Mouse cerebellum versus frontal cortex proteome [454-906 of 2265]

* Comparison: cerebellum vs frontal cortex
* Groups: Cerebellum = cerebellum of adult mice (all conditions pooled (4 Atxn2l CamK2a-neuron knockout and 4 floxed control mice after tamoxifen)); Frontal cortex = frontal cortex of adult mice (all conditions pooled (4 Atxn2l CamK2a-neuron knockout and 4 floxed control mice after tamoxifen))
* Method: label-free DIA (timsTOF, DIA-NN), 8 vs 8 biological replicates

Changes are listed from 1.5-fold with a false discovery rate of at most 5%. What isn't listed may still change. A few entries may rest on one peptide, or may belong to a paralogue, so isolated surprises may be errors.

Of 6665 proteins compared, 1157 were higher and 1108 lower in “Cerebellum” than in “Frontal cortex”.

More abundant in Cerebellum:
symbol,protein_name,matched_species,fold
SMC3,,,2.7-fold
CTDSPL2,,,2.7-fold
TEAD1,,,2.7-fold
UTP23,,,2.7-fold
SPTB,,,2.7-fold
TCF4,,,2.7-fold
SYT9,,,2.7-fold
MTSS2,,,2.7-fold
SMC1A,,,2.7-fold
LINGO3,,,2.7-fold
DEK,,,2.7-fold
THAP12,,,2.7-fold
TOP2B,,,2.7-fold
ISOC2,,,2.6-fold
XKR7,,,2.6-fold
ADARB1,,,2.6-fold
SKI,,,2.6-fold
SNCG,,,2.6-fold
GSS,,,2.6-fold
F2,,,2.6-fold
ZBTB14,,,2.6-fold
ERC1,,,2.6-fold
THYN1,,,2.6-fold
PVALB,,,2.6-fold
BEND6,,,2.6-fold
ACOT11,,,2.6-fold
NUMA1,,,2.6-fold
BRD9,,,2.6-fold
TNS3,,,2.6-fold
SRGAP1,,,2.6-fold
DGUOK,,,2.6-fold
NAB2,,,2.6-fold
ARHGAP26,,,2.6-fold
TANC1,,,2.6-fold
COL6A2,,,2.6-fold
ZNF787,,,2.5-fold
LMNB1,,,2.5-fold
RELN,,,2.5-fold
PUM3,,,2.5-fold
CRIPT,,,2.5-fold
STEEP1,,,2.5-fold
ANXA4,,,2.5-fold
WIZ,,,2.5-fold
CPNE3,,,2.5-fold
DCAKD,,,2.5-fold
KANSL1,,,2.5-fold
ZSCAN26,,,2.5-fold
HDAC8,,,2.5-fold
JMJD1C,,,2.5-fold
DIPK2A,,,2.5-fold
NASP,,,2.5-fold
SEPTIN4,,,2.5-fold
FNBP1,,,2.5-fold
ISG20L2,,,2.5-fold
PLCD3,,,2.5-fold
AHCYL2,,,2.5-fold
RBMX2,,,2.5-fold
RBM3,,,2.5-fold
JADE2,,,2.5-fold
LPAR1,,,2.5-fold
GLIPR2,,,2.5-fold
EED,,,2.5-fold
CAMK4,,,2.5-fold
LRCH3,,,2.5-fold
ENDOG,,,2.5-fold
CREB1,,,2.5-fold
USP6NL,,,2.5-fold
TOP2A,,,2.5-fold
STK10,,,2.4-fold
PRPF38A,,,2.4-fold
BRD7,,,2.4-fold
MECP2,,,2.4-fold
SERPINH1,,,2.4-fold
XRCC1,,,2.4-fold
ZNF207,,,2.4-fold
BAZ1B,,,2.4-fold
MRGBP,,,2.4-fold
GRM4,,,2.4-fold
ANKRD29,,,2.4-fold
PPFIA4,,,2.4-fold
NCK1,,,2.4-fold
SLC12A2,,,2.4-fold
APPL2,,,2.4-fold
GTF3C4,,,2.4-fold
CADPS2,,,2.4-fold
CALCRL,,,2.4-fold
HDAC1,,,2.4-fold
PKD2,,,2.4-fold
MSI2,,,2.4-fold
DIPK1A,,,2.4-fold
JUN,,,2.4-fold
FIZ1,,,2.4-fold
HNRNPA0,,,2.4-fold
CAPG,,,2.4-fold
PTPN2,,,2.4-fold
RCC1,,,2.4-fold
THAP11,,,2.4-fold
BRD1,,,2.4-fold
CAMTA1,,,2.4-fold
ESYT1,,,2.4-fold
RBFOX3,,,2.3-fold
RPL7L1,,,2.3-fold
ING1,,,2.3-fold
GABPA,,,2.3-fold
MT1F,,,2.3-fold
PFAS,,,2.3-fold
PRPF38B,,,2.3-fold
KMT2A,,,2.3-fold
UNC5B,,,2.3-fold
HAPLN4,,,2.3-fold
ZNF512,,,2.3-fold
RSBN1,,,2.3-fold
SETD7,,,2.3-fold
DNMT1,,,2.3-fold
FRMD5,,,2.3-fold
CACNA1A,,,2.3-fold
RSBN1L,,,2.3-fold
DNAJC9,,,2.3-fold
PYGM,,,2.3-fold
H4C16,,,2.3-fold
KAT8,,,2.3-fold
SMARCA5,,,2.3-fold
ERLIN2,,,2.3-fold
SYT12,,,2.3-fold
ASPH,,,2.3-fold
FTO,,,2.3-fold
CSAD,,,2.3-fold
PRELP,,,2.3-fold
PSIP1,,,2.3-fold
DAGLA,,,2.3-fold
SEC11A,,,2.3-fold
PRR14,,,2.3-fold
TCEA1,,,2.3-fold
RAB43,,,2.3-fold
CDKN1B,,,2.3-fold
HSD11B1,,,2.3-fold
SCRIB,,,2.3-fold
NOS1,,,2.3-fold
POLR2C,,,2.2-fold
FXYD1,,,2.2-fold
POLB,,,2.2-fold
LIN37,,,2.2-fold
ANO8,,,2.2-fold
MAPKAPK5,,,2.2-fold
MINDY2,,,2.2-fold
COL6A1,,,2.2-fold
TRIR,,,2.2-fold
NHSL1,,,2.2-fold
MIF4GD,,,2.2-fold
ANO6,,,2.2-fold
GPC6,,,2.2-fold
ZNF146,,,2.2-fold
LGI3,,,2.2-fold
ELAVL3,,,2.2-fold
TPM4,,,2.2-fold
PHIP,,,2.2-fold
TMEM62,,,2.2-fold
MORF4L2,,,2.2-fold
SLC25A25,,,2.2-fold
TERF2IP,,,2.2-fold
UBTF,,,2.2-fold
LLGL1,,,2.2-fold
BGN,,,2.2-fold
KCNIP2,,,2.2-fold
MSH2,,,2.2-fold
DGKZ,,,2.2-fold
CDR2L,,,2.2-fold
TPPP3,,,2.2-fold
ZNF536,,,2.2-fold
TPMT,,,2.2-fold
ABHD16A,,,2.2-fold
SMC6,,,2.2-fold
ASH2L,,,2.2-fold
PGM3,,,2.2-fold
FLNC,,,2.2-fold
EPS15,,,2.2-fold
MPP3,,,2.2-fold
CLSTN3,,,2.2-fold
CP,,,2.2-fold
DIMT1,,,2.2-fold
NEFH,,,2.2-fold
LAMA1,,,2.2-fold
GMEB2,,,2.2-fold
SENP7,,,2.2-fold
HPF1,,,2.2-fold
PBRM1,,,2.2-fold
PPP2R1B,,,2.1-fold
PRUNE2,,,2.1-fold
ZNF830,,,2.1-fold
CAT,,,2.1-fold
COL6A3,,,2.1-fold
DCAF13,,,2.1-fold
RNPS1,,,2.1-fold
TBPL1,,,2.1-fold
RPRD2,,,2.1-fold
HSDL2,,,2.1-fold
HCFC1,,,2.1-fold
IGHV1-45,,,2.1-fold
CHTOP,,,2.1-fold
PROX1,,,2.1-fold
Tmem223,TM223 protein,Orthonyx spaldingii,2.1-fold
ACSS3,,,2.1-fold
SLC4A4,,,2.1-fold
SOGA1,,,2.1-fold
RDH10,,,2.1-fold
MPC1,,,2.1-fold
PPWD1,,,2.1-fold
CCDC120,Coiled-coil domain containing 120,Equus caballus,2.1-fold
TRA2B,,,2.1-fold
STAG1,,,2.1-fold
COL18A1,,,2.1-fold
SHPRH,,,2.1-fold
ACIN1,,,2.1-fold
CSDC2,,,2.1-fold
ZNF800,,,2.1-fold
HACL1,,,2.1-fold
CEP120,,,2.1-fold
PCF11,,,2.1-fold
MAP4,,,2.1-fold
RPA1,,,2.1-fold
SPAG7,,,2.1-fold
TCP11L1,,,2.1-fold
LENG8,,,2.1-fold
BMS1,,,2.1-fold
ZCRB1,,,2.1-fold
PHYHD1,,,2.1-fold

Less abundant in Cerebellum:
gene_name,description,organism,fold
HAS1,,,3.8-fold
LRTM2,,,3.7-fold
ADGRL1,,,3.7-fold
CADM1,,,3.7-fold
LAMP5,,,3.7-fold
LRRTM4,,,3.7-fold
FNBP1L,,,3.7-fold
NTRK2,,,3.7-fold
HOMER2,,,3.7-fold
RASGRP1,,,3.6-fold
RGS20,,,3.6-fold
PITPNM2,,,3.6-fold
WASF1,,,3.6-fold
RGS12,,,3.6-fold
PSAP,,,3.6-fold
PPM1E,,,3.6-fold
CYP46A1,,,3.5-fold
DMTN,,,3.5-fold
CCDC177,Coiled-coil domain-containing protein 177,Ursus maritimus,3.5-fold
DLGAP3,,,3.5-fold
SLC4A5,,,3.5-fold
SHROOM2,,,3.5-fold
NECAB2,,,3.5-fold
PLXNC1,,,3.5-fold
PTPRS,,,3.5-fold
OLFM1,,,3.5-fold
PTPRO,,,3.5-fold
CYLD,,,3.5-fold
RAPGEF2,,,3.4-fold
FSCN1,,,3.4-fold
NUMBL,,,3.4-fold
ARHGEF2,,,3.4-fold
PLD3,,,3.4-fold
LMO7,,,3.4-fold
WIPF3,,,3.4-fold
SHC3,,,3.4-fold
NRN1,,,3.4-fold
LRRC4C,,,3.4-fold
TENM4,,,3.3-fold
DCX,,,3.3-fold
SLC6A4,,,3.3-fold
PSD,,,3.3-fold
SLITRK5,,,3.3-fold
PLPPR4,,,3.3-fold
TTPAL,,,3.3-fold
ACSL5,,,3.3-fold
NTNG2,,,3.3-fold
SLC6A7,,,3.3-fold
NRP2,,,3.3-fold
KIAA1549,KIAA1549,Nothobranchius korthausae,3.2-fold
ANO3,,,3.2-fold
TTC9B,,,3.2-fold
INF2,,,3.2-fold
UNC5D,,,3.2-fold
FHOD3,,,3.2-fold
CDKL5,,,3.2-fold
C1QB,,,3.2-fold
LMO4,,,3.2-fold
HDAC9,,,3.2-fold
KCNA3,,,3.2-fold
LZTS3,,,3.2-fold
GRIP1,,,3.2-fold
RAP2A,,,3.2-fold
BRINP1,,,3.1-fold
BAIAP2,,,3.1-fold
SPEG,,,3.1-fold
IQGAP2,,,3.1-fold
CORO1A,,,3.1-fold
MAP2,,,3.1-fold
BCL11A,,,3.1-fold
PCDH7,,,3-fold
DOK6,,,3-fold
KCTD4,,,3-fold
SORCS3,,,3-fold
RAB11FIP2,,,3-fold
TYRO3,,,3-fold
PRKG2,,,3-fold
ASIC2,,,3-fold
CYFIP2,,,3-fold
RBM11,,,3-fold
SH3BGRL3,,,3-fold
TBC1D24,,,3-fold
ALCAM,,,2.9-fold
FAM171B,Protein FAM171B isoform X2,Erinaceus europaeus,2.9-fold
NECTIN3,,,2.9-fold
SH3PXD2A,,,2.9-fold
RPS6KA2,,,2.9-fold
NRG3,,,2.9-fold
RASGRP2,,,2.9-fold
ASS1,,,2.9-fold
TIMP2,,,2.9-fold
ADGRL2,,,2.9-fold
NCAM2,,,2.9-fold
PRICKLE1,,,2.9-fold
STRN4,,,2.9-fold
GRIN1,,,2.9-fold
APLP1,,,2.9-fold
PRR36,,,2.9-fold
ZMAT4,,,2.9-fold
NAGK,,,2.9-fold
Fam131a,"Family with sequence similarity 131, member A",Cricetulus griseus,2.9-fold
LRP1B,,,2.9-fold
UNC5A,,,2.8-fold
SLC8A2,,,2.8-fold
SHISA4,,,2.8-fold
ARHGAP1,,,2.8-fold
CDH11,,,2.8-fold
CCN2,,,2.8-fold
PDZD2,,,2.8-fold
PLXNA1,,,2.8-fold
JCAD,,,2.8-fold
LRRC8B,,,2.8-fold
KIAA1217,KIAA1217,Monodon monoceros,2.8-fold
KLHL2,,,2.8-fold
NLGN1,,,2.8-fold
NCALD,,,2.8-fold
SLC39A10,,,2.8-fold
MAGI3,,,2.8-fold
PTK2,,,2.8-fold
PTPRN,,,2.8-fold
SLC25A16,,,2.7-fold
DLG3,,,2.7-fold
RCN1,,,2.7-fold
GNG2,,,2.7-fold
CHD5,,,2.7-fold
PRKCE,,,2.7-fold
KCNH7,,,2.7-fold
SMYD5,,,2.7-fold
FLOT1,,,2.7-fold
PDK1,,,2.7-fold
PAM,,,2.7-fold
IDS,,,2.7-fold
ATP2B1,,,2.7-fold
DLG4,,,2.7-fold
EFNB1,,,2.7-fold
CCDC85A,,,2.6-fold
SLITRK3,,,2.6-fold
PCSK2,,,2.6-fold
ATL1,,,2.6-fold
MACROD2,,,2.6-fold
PAK3,,,2.6-fold
ASPHD2,,,2.6-fold
TENM2,,,2.6-fold
RGS17,,,2.6-fold
CAMK1G,,,2.6-fold
RILPL1,,,2.6-fold
LRFN1,,,2.6-fold
PMM1,,,2.6-fold
KIAA1549L,UPF0606 protein KIAA1549L homolog isoform X2,Odocoileus virginianus,2.6-fold
NCDN,,,2.6-fold
RAPGEFL1,,,2.6-fold
MRPS23,,,2.6-fold
NAV1,,,2.6-fold
IL1RAPL1,,,2.6-fold
PNCK,,,2.6-fold
ABI2,,,2.6-fold
SLITRK1,,,2.6-fold
ACTR3B,,,2.5-fold
PKIG,,,2.5-fold
GRIN2A,,,2.5-fold
CPD,,,2.5-fold
RCAN1,,,2.5-fold
GIT1,,,2.5-fold
ASAP1,,,2.5-fold
NELL2,,,2.5-fold
CDK5R1,,,2.5-fold
RAC3,,,2.5-fold
NRP1,,,2.5-fold
PAK5,,,2.5-fold
DCC,,,2.5-fold
NAT14,,,2.5-fold
PPP3R1,,,2.5-fold
CDH8,,,2.5-fold
GPRIN1,,,2.5-fold
CAMKK1,,,2.5-fold
ADCY3,,,2.5-fold
PKNOX2,,,2.5-fold
LRRC8C,,,2.5-fold
LYPD1,,,2.5-fold
CSMD3,,,2.5-fold
SOWAHA,,,2.5-fold
ADGRB1,,,2.5-fold
GRIA2,,,2.5-fold
HECW1,,,2.5-fold
PIP4K2C,,,2.5-fold
RASAL2,,,2.4-fold
GNAZ,,,2.4-fold
PLXNA4,,,2.4-fold
ACAP2,,,2.4-fold
SNX10,,,2.4-fold
NCAN,,,2.4-fold
MARK1,,,2.4-fold
EXD2,,,2.4-fold
GFRA1,,,2.4-fold
DNAJB5,,,2.4-fold
PPP2R2A,,,2.4-fold
SEPTIN5,,,2.4-fold
EFNA3,,,2.4-fold
CIT,,,2.4-fold
SH3RF1,,,2.4-fold
PABPC3,,,2.4-fold
SEPTIN6,,,2.4-fold
STXBP6,,,2.4-fold
SIDT1,,,2.4-fold
IQCB1,,,2.4-fold
C2CD2L,,,2.4-fold
TBC1D25,,,2.4-fold
STMN1,,,2.4-fold
MTPN,,,2.4-fold
SH3KBP1,,,2.4-fold
TPD52,,,2.4-fold
SLIT3,,,2.4-fold
PCSK1,,,2.4-fold
SLC30A1,,,2.3-fold
GABRB1,,,2.3-fold
RASGRF1,,,2.3-fold
GPC4,,,2.3-fold
ADCY2,,,2.3-fold
TMOD1,,,2.3-fold
ERBB4,,,2.3-fold
PTPRT,,,2.3-fold
GRM8,,,2.3-fold
RAB3C,,,2.3-fold
SLC39A6,,,2.3-fold
SLC2A13,,,2.3-fold
ING2,,,2.3-fold
FOXP1,,,2.3-fold